Neurospora crassa NCU03897 – RNA binding effector protein Scp160

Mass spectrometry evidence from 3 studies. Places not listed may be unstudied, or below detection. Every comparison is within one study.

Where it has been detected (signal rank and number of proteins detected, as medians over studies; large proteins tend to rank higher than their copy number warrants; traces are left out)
mycelium [#32 of 3600 (1 study)]
conidia [#59 of 3600 (1 study)]
cultured cells [#86 of 3200 (2 studies, 36 to 140)]